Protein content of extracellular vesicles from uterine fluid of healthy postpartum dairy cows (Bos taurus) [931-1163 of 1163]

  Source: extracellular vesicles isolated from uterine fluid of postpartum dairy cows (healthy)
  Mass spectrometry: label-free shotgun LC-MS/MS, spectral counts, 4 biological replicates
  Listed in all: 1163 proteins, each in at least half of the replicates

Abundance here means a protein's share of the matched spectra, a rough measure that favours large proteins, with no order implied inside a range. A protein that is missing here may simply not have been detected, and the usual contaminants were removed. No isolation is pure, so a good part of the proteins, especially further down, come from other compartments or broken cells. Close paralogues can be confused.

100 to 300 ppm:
gene,protein name
ACTN1,Alpha-actinin-1
ARPC1B,Actin-related protein 2/3 complex subunit 1B
ARPC3,Actin-related protein 2/3 complex subunit 3
CD58,CD58 molecule
CMBL,Carboxymethylenebutenolidase homolog
CPD,Carboxypeptidase D
CPT1A,carnitine O-palmitoyltransferase
CYFIP2,Cytoplasmic FMR1-interacting protein
DDB1,DNA damage-binding protein 1
DIAPH1,Diaphanous related formin 1
DIP2B,Disco interacting B
EIF3E,Eukaryotic translation initiation factor 3 subunit E
ESD,S-formylglutathione hydrolase
GALNT3,Polypeptide N-acetylgalactosaminyltransferase
GLOD4,GLOD4 protein
ITGB1BP1,Integrin beta-1-binding protein 1
KLC4,Kinesin light chain 4
MON2,Protein MON2 homolog
NPEPPS,Aminopeptidase
NUCB1,Nucleobindin-1
OGA,Protein O-GlcNAcase
PAFAH1B3,Platelet-activating factor acetylhydrolase IB subunit alpha1
PDIA4,Protein disulfide-isomerase A4
PHPT1,14 kDa phosphohistidine phosphatase
PODXL,Podocalyxin
PPP4C/PPP2CA,Serine/threonine-protein phosphatase 4 catalytic subunit
PSMD4,26S proteasome non-ATPase regulatory subunit 4
PSMG2,Proteasome assembly chaperone 2
RAB18,Ras-related protein Rab-18
RASAL1,RAS protein activator like 1
RTN1,Reticulon
SERPINA3-7,Serpin A3-7
SOD1,Superoxide dismutase [Cu-Zn]
STOML3,Stomatin like 3
USP13,Ubiquitin carboxyl-terminal hydrolase 13
VAMP7,Vesicle-associated membrane protein 7
YKT6,Synaptobrevin homolog YKT6

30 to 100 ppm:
symbol,name
A0A3Q1LI44,Ig-like domain-containing protein
A0A3Q1MI19,
A0A3Q1MIV3,
A1BG,Alpha-1B-glycoprotein
A8E4P2,Phenylalanine--tRNA ligase beta subunit
ACSL3,Acyl-CoA synthetase long chain family member 3
ACTL6B,Actin-like protein 6B
ADAM9,ADAM metallopeptidase domain 9
AFDN,Afadin
AGT,Angiotensinogen
ALDH16A1,Aldehyde dehydrogenase family 16 member A1
ALDH1A1,Aldehyde dehydrogenase 1A1
ALDOB,Fructose-bisphosphate aldolase B
ALYREF,THO complex subunit 4
AP1G1,AP-1 complex subunit gamma
AP3B1,AP-3 complex subunit beta-1
AP3M1,AP-3 complex subunit mu-1
ARHGAP1,Rho GTPase activating protein 1
ARL8A,ADP ribosylation factor like GTPase 8A
ARMC8,Armadillo repeat-containing protein 8
ATP13A3,ATPase 13A3
ATP2A3,Calcium-transporting ATPase
ATP6AP1,V-type proton ATPase subunit S1
ATP8B1,Phospholipid-transporting ATPase
BoLA-DRA,BoLA-DR-alpha
BOLA-NC1,Non-classical MHC class I antigen
BSPRY,B-box and SPRY domain containing
C1S,Complement C1s subcomponent
C7,Complement component C7
CAMK2B,Calcium/calmodulin-dependent protein kinase type II subunit beta
CAPRIN1,Caprin-1
CAPZA2,F-actin-capping protein subunit alpha-2
CATHL7,Cathelicidin-7
CCDC6,Coiled-coil domain containing 6
CCDC91,Coiled-coil domain containing 91
CD44,CD44 antigen
CDH17,Cadherin 17
CDK15,cyclin-dependent kinase
CFH,Complement factor H
CGN1/CL43/CL46,Conglutinin
CHMP1A,Charged multivesicular body protein 1A
CHMP2A,Charged multivesicular body protein 2A
CKAP5,Cytoskeleton associated protein 5
CLCA3,Calcium-activated chloride channel regulator 1
CMAS,N-acylneuraminate cytidylyltransferase
CNOT1,CCR4-NOT transcription complex subunit 1
COL18A1,COL18A1 protein
COL1A2,Collagen alpha-2(I) chain
CSDE1,Cold shock domain-containing protein E1
CSPG4,Chondroitin sulfate proteoglycan 4
CXCL17,C-X-C motif chemokine 17
CYSTM1,Cysteine-rich and transmembrane domain-containing protein 1
DAG1,Dystroglycan 1
DEK,DEK protein
DHX30,ATP-dependent RNA helicase DHX30
DNAJC13,DnaJ heat shock protein family (Hsp40) member C13
DNAJC9,DnaJ heat shock protein family (Hsp40) member C9
DOCK7,Dedicator of cytokinesis 7
DPYSL2,Dihydropyrimidinase-related protein 2
ECM1,Extracellular matrix protein 1
EEF1E1,Eukaryotic translation elongation factor 1 epsilon 1
EGFR,Receptor protein-tyrosine kinase
EIF2A,Eukaryotic translation initiation factor 2A
EIF3B,Eukaryotic translation initiation factor 3 subunit B
EIF3C,Eukaryotic translation initiation factor 3 subunit C
EIF3D,Eukaryotic translation initiation factor 3 subunit D
EIF4E,Eukaryotic translation initiation factor 4E
EML3,EMAP like 3
ENPP6,Glycerophosphocholine choline phosphodiesterase ENPP6
ENTPD3,Ectonucleoside triphosphate diphosphohydrolase 3
EPM2AIP1,EPM2A interacting protein 1
EXOC4,Exocyst complex component Sec8
F3,Tissue factor
FAM3C,Protein FAM3C
FAM3D,FAM3 metabolism regulating signaling molecule D
FCSK,L-fucose kinase
FLVCR2,FLVCR choline and putative heme transporter 2
FUCA1,Tissue alpha-L-fucosidase
GAK,Cyclin G associated kinase
GART,Trifunctional purine biosynthetic protein adenosine-3
GFPT2,Glutamine--fructose-6-phosphate aminotransferase [isomerizing] 2
GLUL,Glutamine synthetase
GOLM1,Golgi membrane protein 1
GPC1,Glypican-1
GRK5,G protein-coupled receptor kinase 5
HNRNPA0,Heteroous nuclear ribonucleoprotein A0
IDE,Insulin-degrading enzyme
IFT140,Intraflagellar transport 140
ITFG1,Integrin alpha FG-GAP repeat containing 1
KIAA1549,KIAA1549
KRT18,Keratin 18
LARP7,La-related protein 7
LGALS9,Galectin-9
LOC104968484,Ig-like domain-containing protein
LOC112446673,IF rod domain-containing protein
LOC520336,Glucosaminyl (N-acetyl) transferase 2 (I blood group)
LRRFIP1,LRR binding FLII interacting protein 1
LUC7L,Luc7-like protein
MAPK1,Mitogen-activated protein kinase 1
METAP2,Methionine aminopeptidase 2
MPP7,MAGUK p55 subfamily member 7
MSH2,DNA mismatch repair protein Msh2
MSI2,Musashi RNA binding protein 2
MSTN,Growth/differentiation factor 8
MVB12A,Multivesicular body subunit 12A
MYO1E,Myosin IE
MYO9B,Myosin IXB
NEMF,Nuclear export mediator factor
NEU1,Sialidase-1
NF2,Neurofibromin 2
NID1,NID1 protein
NSF,Vesicle-fusing ATPase
OLFML3,Olfactomedin-like protein 3
PAK2,Non-specific serine/threonine protein kinase
PAK5,non-specific serine/threonine protein kinase
PCYOX1,Prenylcysteine oxidase 1
PDCD10,Programmed cell death protein 10
PELP1,"Proline, glutamate and leucine rich protein 1"
PGLYRP1,Peptidoglycan recognition protein 1
PITPNB,Phosphatidylinositol transfer protein beta isoform
PKP1,Plakophilin-1
PLAC8A,Placenta specific 8 A
PLCD1,"1-phosphatidylinositol 4,5-bisphosphate phosphodiesterase delta-1"
POLR2A,DNA-directed RNA polymerase II subunit RPB1
PON1,Paraoxonase
PPP1R16A,Protein phosphatase 1 regulatory subunit 16A
PRKACB,cAMP-dependent protein kinase catalytic subunit beta
PRMT5,Protein arginine N-methyltransferase 5
PRRC2A,Proline rich coiled-coil 2A
PSMB1,Proteasome subunit beta type-1
PSMB9,Proteasome subunit beta type-9
PSME2,Proteasome activator complex subunit 2
PTPN23,Protein tyrosine phosphatase non-receptor type 23
RAB34,"RAB34, member RAS onco family"
RABEP2,Rab GTPase-binding effector protein 2
RALA,Small monomeric GTPase
RARRES1,Retinoic acid receptor responder 1
RBBP7,Histone-binding protein RBBP7
RHOC,Rho-related GTP-binding protein RhoC
RIPOR1,RHO family interacting cell polarization regulator 1
RO60,"Ro60, Y RNA binding protein"
RPS21,Small ribosomal subunit protein eS21
SAA4,Serum amyloid A-4 protein
SCFD1,Sec1 family domain containing 1
SEC22B,Vesicle-trafficking protein SEC22b
SEC23IP,SEC23 interacting protein
SENP3,SUMO specific peptidase 3
SERPINB5,Serpin B5
SH2D4A,SH2 domain containing 4A
SHANK2,SH3 and multiple ankyrin repeat domains 2
SKIC3,Superkiller complex protein 3
SLC31A1,Copper transport protein
SLC4A1,Anion exchange protein
SMARCA4,SWI/SNF-related matrix-associated actin-dependent regulator of chromatin subfamily A member 4
SMARCC2,"SWI/SNF related, matrix associated, actin dependent regulator of chromatin subfamily c member 2"
SND1,Staphylococcal nuclease domain-containing protein 1
SNRPA1,SNRPA1 protein
SNRPD1,Small nuclear ribonucleoprotein Sm D1
SRPK1,SRSF protein kinase 1
SRSF7,Serine/arginine-rich splicing factor 7
STAT1,Signal transducer and activator of transcription
STRAP,Serine-threonine kinase receptor-associated protein
STRBP,Spermatid perinuclear RNA-binding protein
STRN3,Striatin-3
STXBP3,Syntaxin binding protein 3
TAP1,TAP1 protein
TBC1D10A,TBC1 domain family member 10A
TBL1X,Transducin beta like 1 X-linked
TEP1,Telomerase associated protein 1
TMED2,RNP24
TMED9,Transmembrane emp24 domain-containing protein 9
TMEM67,Transmembrane protein 67
TNKS1BP1,Tankyrase 1 binding protein 1
TOE1,Target of EGR1 protein 1
TOM1L2,Target of myb1 like 2 membrane trafficking protein
TP53BP1,Tumor protein p53 binding protein 1
TRIP12,E3 ubiquitin-protein ligase TRIP12
TSG101,TSG101 protein
TTC38,Tetratricopeptide repeat protein 38
TUBB4A,Tubulin beta-4A chain
TUBB6,Tubulin beta-6 chain
TXNDC17,Thioredoxin domain-containing protein 17
UBE2V1,Ubiquitin-conjugating enzyme E2 variant 1
UBE2Z,Ubiquitin-conjugating enzyme E2 Z
UPK1B,Uroplakin-1b
USP16,Ubiquitin carboxyl-terminal hydrolase 16
VARS1,Valine--tRNA ligase
VDAC1,Non-selective voltage-gated ion channel VDAC1
VPS16,Vacuolar protein sorting-associated protein 16 homolog
VPS28,Vacuolar protein sorting-associated protein 28 homolog
VPS35,Vacuolar protein sorting-associated protein 35
VWA7,von Willebrand factor A domain-containing protein 7
WASF2,Actin-binding protein WASF2
WDR18,WD repeat-containing protein 18
XPO1,Exportin 1
ZFR,Zinc finger RNA-binding protein